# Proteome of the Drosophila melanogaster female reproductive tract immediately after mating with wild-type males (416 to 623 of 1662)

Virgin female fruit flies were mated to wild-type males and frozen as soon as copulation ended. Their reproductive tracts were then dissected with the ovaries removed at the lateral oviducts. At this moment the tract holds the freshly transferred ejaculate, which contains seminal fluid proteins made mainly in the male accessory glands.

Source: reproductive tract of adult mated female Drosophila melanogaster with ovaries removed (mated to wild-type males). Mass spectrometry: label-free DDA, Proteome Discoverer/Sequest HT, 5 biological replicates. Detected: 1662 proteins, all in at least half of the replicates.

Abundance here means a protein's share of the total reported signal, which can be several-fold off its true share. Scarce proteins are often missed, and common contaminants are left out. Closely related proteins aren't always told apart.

- RpS25 – Small ribosomal subunit protein eS25 [P48588]: 0.028%
- RpS20 – Small ribosomal subunit protein uS10 [P55828]: 0.028%
- capt – Adenylyl cyclase-associated protein [Q9VPX7]: 0.028%
- lost – LD30155p [Q9VN21]: 0.028%
- scu – 3-hydroxyacyl-CoA dehydrogenase type-2 [O18404]: 0.028%
- Obp44a – Odorant-binding protein 44a, isoform A [Q7K084]: 0.027%
- Gapdh2 – Glyceraldehyde-3-phosphate dehydrogenase [M9PJN8]: 0.027%
- RpS13 – Small ribosomal subunit protein uS15 [Q03334]: 0.027%
- Tep4 – Thioester-containing protein 4, isoform A [Q9VIT9]: 0.027%
- RpL13A – Large ribosomal subunit protein uL13 [Q9VNE9]: 0.027%
- Cpr92F – Cuticular protein 92F [Q9VDJ8]: 0.027%
- CG45078 – Uncharacterized protein CG45078 [C0HK94]: 0.027%
- Alat – alanine transaminase [Q9VYD9]: 0.027%
- RpS7 – Small ribosomal subunit protein eS7 [Q9VA91]: 0.027%
- Dmel\CG1907 – Mitochondrial 2-oxoglutarate/malate carrier protein [Q9VAJ9]: 0.026%
- CG7834 – Electron transfer flavoprotein subunit beta [Q0KHZ6]: 0.026%
- Acp53C14c – ACP53C14C [Q6IGA4]: 0.026%
- CG7580 – Complex III subunit 8 [Q9VVH5]: 0.026%
- Gal – Acid beta-galactosidase [M9PCA6]: 0.026%
- RpS15Aa – Small ribosomal subunit protein uS8A [P48149]: 0.026%
- Men-b – Malic enzyme [E1JIZ5]: 0.026%
- CG5389 – ATP synthase subunit beta [Q8T4C4]: 0.026%
- Pglym78 – Phosphoglycerate mutase [Q9VAN7]: 0.026%
- RpLP2 – Large ribosomal subunit protein P2 [P05389]: 0.025%
- CG6020 – NADH dehydrogenase (Ubiquinone) 39 kDa subunit, isoform A [Q9VPE2]: 0.025%
- RpL9 – Large ribosomal subunit protein uL6 [P50882]: 0.025%
- Pka-R2 – cAMP-dependent protein kinase type II regulatory subunit [P81900]: 0.025%
- Hsp60A – Heat shock protein 60A [O02649]: 0.025%
- Alp4 – Alkaline phosphatase 4 [Q24238]: 0.025%
- CG9306 – NADH dehydrogenase [ubiquinone] 1 beta subcomplex subunit 9 [Q9VJZ4]: 0.025%
- sun – Protein stunted [Q9VXN2]: 0.024%
- RpS5a – Small ribosomal subunit protein uS7A [Q24186]: 0.024%
- Cyp1 – Peptidyl-prolyl cis-trans isomerase [P25007]: 0.024%
- Pgi – Glucose-6-phosphate isomerase [P52029]: 0.024%
- RpL24 – Large ribosomal subunit protein eL24 [X2JE06]: 0.024%
- RpL26 – GEO07453p1 [Q9VVU2]: 0.024%
- nrm – Neuromusculin, isoform A [Q9VNP2]: 0.023%
- His1:CG33807 – Histone H1 [Q4ABD8]: 0.023%
- Amph – Endophilin-A [Q7KLE5]: 0.023%
- Gp93 – Heat shock protein 83 [Q9VAY2]: 0.023%
- CG5432 – Fructose-bisphosphate aldolase [Q9VBF5]: 0.023%
- CG9914 – Beta hydroxy acid dehydrogenase 1, isoform A [Q9VXI1]: 0.023%
- TwdlT – LP07342p [Q9VB86]: 0.023%
- CG6543 – Enoyl-CoA hydratase, short chain 1, isoform A [Q7JR58]: 0.023%
- CG11291 – Uncharacterized protein [Q9W272]: 0.023%
- ACSL1 – Long-chain-fatty-acid--CoA ligase [Q9VVT8]: 0.023%
- atilla – Atilla, isoform B [Q9VK99]: 0.022%
- qsm – GH08941p [Q7K3W4]: 0.022%
- CG7203 – Uncharacterized protein, isoform B [Q9VLX9]: 0.022%
- Hmu – Adipocyte plasma membrane-associated protein Hemomucin [Q9VB46]: 0.022%
- Sod – Superoxide dismutase [M9PF91]: 0.022%
- Aldh-III – Aldehyde dehydrogenase [A0A0B4KEL0]: 0.022%
- jbug – Jitterbug, isoform F [Q9W205]: 0.022%
- CG42782 – Uncharacterized protein, isoform A [A0A0B4JCR3]: 0.022%
- Got1 – Aspartate transaminase [A1ZAA5]: 0.022%
- CT27394 – GEO08256p1 [Q9W306]: 0.021%
- Ilk – Integrin linked kinase, isoform A [Q9V400]: 0.021%
- PMCA – Calcium-transporting ATPase [Q9V4C7]: 0.021%
- CG5903 – MICOS complex subunit [Q9VEY5]: 0.021%
- CG18662 – Sex-regulated protein janus-B [Q9VLG0]: 0.021%
- Npc2b – GEO07678p1 [Q9VFN7]: 0.021%
- ND-18 – NADH dehydrogenase [ubiquinone] iron-sulfur protein 4, mitochondrial [Q9VWI0]: 0.021%
- Muc30E – Mucin 30E [Q7KTF6]: 0.021%
- CG7311 – Glycerol-3-phosphate dehydrogenase [Q7KTA9]: 0.021%
- CG10737 – Uncharacterized protein, isoform O [B7YZL1]: 0.021%
- mtacp1 – Acyl carrier protein [M9PDU4]: 0.021%
- l(2)01289 – Lethal (2) 01289, isoform F [E1JGY6]: 0.021%
- Hsc70-5 – Heat shock 70 kDa protein cognate 5 [P29845]: 0.021%
- CG16936 – Glutathione S transferase E12, isoform A [Q9XYZ9]: 0.021%
- Tudor-SN – Staphylococcal nuclease domain-containing protein 1 [Q9W0S7]: 0.021%
- Gapdh1 – Glyceraldehyde-3-phosphate dehydrogenase 1 [P07486]: 0.02%
- CG3621 – Complex I-B14.5a [O97418]: 0.02%
- CG6332 – CG6332 protein [Q9VD59]: 0.02%
- CG30415 – Reduction of Rh1, isoform A [Q0E8X7]: 0.02%
- ND-23 – NADH dehydrogenase (ubiquinone) 23 kDa subunit [Q9VF27]: 0.02%
- Map205 – 205 kDa microtubule-associated protein [P23226]: 0.02%
- Lcp65Ag3 – FI01403p [Q9I7Q6]: 0.02%
- Dmel\CG8813 – GH27752p [Q9VQI4]: 0.02%
- Dmel\CG4115 – LD12305p [Q9VGA3]: 0.02%
- CG7072 – GEO11286p1 [Q5U126]: 0.019%
- RpS23 – 40S ribosomal protein S23 [A0A0B4LFD9]: 0.019%
- Ar5 – LD24679p [Q9VHX4]: 0.019%
- RpL17 – 60S ribosomal protein L17 [X2JIQ5]: 0.019%
- Ccp84Ae – Ccp84Ae [O97062]: 0.019%
- CG7470 – Delta-1-pyrroline-5-carboxylate synthase [Q9VNW6]: 0.019%
- Dmel\CG34033 – HDC05479 [Q6IGS3]: 0.019%
- Sfxn1-3 – Sideroflexin-1-3 [Q9VN13]: 0.019%
- Lsd-1 – Lipid storage droplet-1, isoform D [A0A0B4KHZ1]: 0.019%
- tmod – Tropomodulin, isoform N [A0A0B4K6N4]: 0.019%
- Ak3 – GTP:AMP phosphotransferase, mitochondrial [Q9VGU6]: 0.019%
- Mcr – LD23292p [Q9VLT3]: 0.019%
- CG3192 – NADH dehydrogenase [ubiquinone] 1 beta subcomplex subunit 8, mitochondrial [Q9W3X7]: 0.019%
- Vha13 – V-type proton ATPase subunit G [Q9XZH6]: 0.019%
- His2A:CG33853 – Histone H2A [Q4AB57]: 0.019%
- Hsc70Cb – Hsc70Cb, isoform A [Q9VUC1]: 0.019%
- RpS29 – 40S ribosomal protein S29 [A0A0C4DHE8]: 0.018%
- RpL12 – 60S ribosomal protein L12 [Q9W1B9]: 0.018%
- RpL15 – Large ribosomal subunit protein eL15 [O17445]: 0.018%
- CG43090 – Uncharacterized protein [M9NFY9]: 0.018%
- CG12859 – Complex I-B15 [Q6IDF5]: 0.018%
- DCTN2-p50 – Dynactin subunit 2 [Q7K2D2]: 0.018%
- Ras64B – Ras-like protein 2 [P04388]: 0.018%
- Obp57a – General odorant-binding protein 57a [Q8MKK0]: 0.018%
- Tektin-A – Tektin [Q9V3M9]: 0.018%
- cype – Cyclope, isoform A [Q9VMS1]: 0.018%
- Cpr50Cb – Cuticular protein 50Cb [Q7K2P1]: 0.018%
- Ncc69 – Sodium chloride cotransporter 69, isoform C [M9PCA7]: 0.018%
- Dmel\CG11151 – GEO07753p1 [Q9VY92]: 0.018%
- CG43078 – Uncharacterized protein, isoform L [M9PHT9]: 0.018%
- Galk – GH11113p [Q95U34]: 0.018%
- Flo-2 – Flotillin 2, isoform F [A4V4F2]: 0.017%
- Chd64 – Transgelin [Q9VZI1]: 0.017%
- ND-20 – Probable NADH dehydrogenase [ubiquinone] iron-sulfur protein 7, mitochondrial [Q9VXK7]: 0.017%
- Cont – Contactin [Q9VN14]: 0.017%
- mt:ATPase8 – ATP synthase protein 8 [P84345]: 0.017%
- CG6463 – NADH dehydrogenase (Ubiquinone) 13 kDa B subunit [Q9VTB4]: 0.017%
- RpL28 – Large ribosomal subunit protein eL28 [Q9VZS5]: 0.017%
- CG10359 – Uncharacterized protein, isoform G [B7Z0B3]: 0.017%
- CG31862 – Uncharacterized protein [Q8IP88]: 0.017%
- l(3)mbn – Lethal (3) malignant blood neoplasm, isoform E [A0A0S0WNZ2]: 0.017%
- Dmel\CG3517 – LP03867p [Q9VDW9]: 0.017%
- Cdlc2 – Dynein light chain 2, cytoplasmic [O96860]: 0.017%
- Pka-C1 – cAMP-dependent protein kinase catalytic subunit 1 [P12370]: 0.017%
- Spn88Ea – Serine protease inhibitor 88Ea [Q9VFC2]: 0.017%
- Tg – Transglutaminase, isoform B [Q8IPH0]: 0.016%
- CG9231 – UPF0389 protein CG9231 [Q9VW12]: 0.016%
- Mgstl – Microsomal glutathione S-transferase-like, isoform A [Q8SY19]: 0.016%
- CG9812 – Uncharacterized protein, isoform B [Q7KVI9]: 0.016%
- RpS26 – Small ribosomal subunit protein eS26 [P13008]: 0.016%
- EfTuM – Elongation factor Tu [A1Z9E3]: 0.016%
- Nurf-38 – Inorganic pyrophosphatase [O77460]: 0.016%
- CG33138 – 1,4-alpha-glucan branching enzyme [A1Z992]: 0.016%
- Sar1 – small monomeric GTPase [Q9VD29]: 0.016%
- RpL35A – 60S ribosomal protein L35a [Q9VNB9]: 0.016%
- CG3446 – Complex I-B16.6 [Q9W402]: 0.016%
- CG3214 – NADH dehydrogenase [ubiquinone] 1 alpha subcomplex subunit 12 [Q9VQD7]: 0.016%
- Sqor – Sulfide:quinone oxidoreductase, mitochondrial [Q9VZF6]: 0.016%
- CG3699 – EG:BACR7A4.14 protein [Q9U1L2]: 0.016%
- CG12814 – Uncharacterized protein, isoform E [A0A0B4KFK4]: 0.016%
- CG6426 – Lysozyme [Q7JYZ0]: 0.016%
- CG6370 – Dolichyl-diphosphooligosaccharide--protein glycosyltransferase subunit 2 [Q7K110]: 0.016%
- CG43145 – BPTI/Kunitz inhibitor domain-containing protein [M9NEQ6]: 0.016%
- Cpr76Bd – Cuticular protein 76Bd, isoform C [M9PFX4]: 0.016%
- RyR – Ryanodine receptor [Q24498]: 0.016%
- Afg3l2 – AFG3 like matrix AAA peptidase subunit 2, isoform A [Q8T4G5]: 0.016%
- Mlc-c – Myosin light chain cytoplasmic, isoform B [M9NEW1]: 0.016%
- RpS12 – Small ribosomal subunit protein eS12 [P80455]: 0.016%
- Treh – Trehalase [A4UZR3]: 0.015%
- alpha-Est7 – Carboxylic ester hydrolase [Q9VIB5]: 0.015%
- cathD – CathD, isoform A [Q7K485]: 0.015%
- Cyp6d5 – Probable cytochrome P450 6d5 [Q9VFP1]: 0.015%
- Sod2 – Superoxide dismutase [A0A0B4LGQ1]: 0.015%
- Crc – Calreticulin [Q53YH3]: 0.015%
- chic – Profilin [P25843]: 0.015%
- Cyt-c-p – Cytochrome c-2 [P84029]: 0.015%
- NLaz – Neural lazarillo, isoform A [Q8SXR1]: 0.015%
- Pgk – Phosphoglycerate kinase [Q01604]: 0.015%
- Ost48 – Dolichyl-diphosphooligosaccharide--protein glycosyltransferase 48 kDa subunit [Q24319]: 0.015%
- RpL32 – Large ribosomal subunit protein eL32 [P04359]: 0.015%
- GstD1 – Glutathione S-transferase D1 [P20432]: 0.015%
- Sc2 – Very-long-chain enoyl-CoA reductase [Q9VZL3]: 0.015%
- Dmel\CG15649 – IP05660p [Q4V664]: 0.014%
- RpL31 – Large ribosomal subunit protein eL31 [Q9V597]: 0.014%
- Mipp1 – Multiple inositol polyphosphate phosphatase 1 [Q9VV72]: 0.014%
- Hex-t2 – Hexokinase type 2 [Q9NFT7]: 0.014%
- Spn43Ab – FI01422p [A1Z6V5]: 0.014%
- Prosalpha7 – Proteasome subunit alpha type-3 [Q9V5C6]: 0.014%
- NUCB1 – Nucleobindin 1 [Q9VVK7]: 0.014%
- l(3)03670 – Coiled-coil-helix-coiled-coil-helix domain containing 3 [Q9VA18]: 0.014%
- Fer1HCH – Ferritin heavy chain [Q7KRU8]: 0.014%
- eEF5 – Eukaryotic translation initiation factor 5A [Q9GU68]: 0.014%
- CG11608 – Lipase [Q9VG47]: 0.014%
- scpr-C – Venom allergen-1 [Q8T3W8]: 0.014%
- dl – Dorsal, isoform F [C7LA93]: 0.014%
- Pp2A-29B – Protein phosphatase 2A at 29B, isoform C [M9MQH9]: 0.014%
- Vap-33-1 – VAMP-associated protein 33kDa, isoform A [Q7KVX5]: 0.014%
- CG10154 – Uncharacterized protein, isoform A [Q9VU72]: 0.013%
- CG12400 – NADH dehydrogenase [ubiquinone] 1 subunit C2 [Q9VQM2]: 0.013%
- Mst57Dc – Accessory gland-specific peptide 57Dc [Q9V3J3]: 0.013%
- Sap-r – Saposin-related, isoform B [Q8IMH4]: 0.013%
- CG31413 – Sulfhydryl oxidase [Q8IMY4]: 0.013%
- L2HGDH – L-2-hydroxyglutarate dehydrogenase, mitochondrial [Q9VJ28]: 0.013%
- CG17242 – trypsin [Q9VQA3]: 0.013%
- CG17575 – Uncharacterized protein, isoform B [A0A0B4JCT2]: 0.013%
- Cpr64Ad – Cuticular protein 64Ad [Q9VZF9]: 0.013%
- Pax – LD06038p [Q9VIX2]: 0.013%
- Dmel\CG10041 – FI16631p1 [Q9VGA5]: 0.013%
- CG5174 – Uncharacterized protein, isoform B [A1ZB83]: 0.013%
- CG42258 – Uncharacterized protein, isoform C [Q9VYM7]: 0.013%
- boly – Borrelly [Q7JVN4]: 0.013%
- His2Av – Histone H2A [A0A0B4KH25]: 0.013%
- beta-PheRS – Phenylalanine--tRNA ligase beta subunit [Q9VCA5]: 0.013%
- Cyt-c-d – Cytochrome c-1 [P04657]: 0.013%
- sals – Sarcomere length short, isoform B [Q9VGN4]: 0.013%
- Cyt-b5 – Cytochrome b5 [Q9V4N3]: 0.013%
- Trxr1 – Thioredoxin reductase 1, mitochondrial [P91938]: 0.013%
- Rpt1 – 26S proteasome regulatory subunit 7 [Q7KMQ0]: 0.013%
- wbl – Protein windbeutel [A0A0B4LGZ1]: 0.013%
- Idgf2 – Chitinase-like protein Idgf2 [Q9V3D4]: 0.012%
- CG42780 – Uncharacterized protein, isoform B [X2JAR4]: 0.012%
- wal – Electron transfer flavoprotein subunit alpha [Q7KN94]: 0.012%
- CG5144 – Arginine kinase [Q9VST4]: 0.012%
- Rac1 – Rac1, isoform B [M9PBH7]: 0.012%
- Idgf6 – Imaginal disk growth factor 6 [Q23997]: 0.012%
- GCR1 – RE35358p [Q9V9U0]: 0.012%
- Past1 – AT21416p [Q8T8W3]: 0.012%
- SsRbeta – Translocon-associated protein subunit beta [Q9VUZ0]: 0.012%
- Dhc64C – Dynein heavy chain 64C, isoform G [M9PEC8]: 0.012%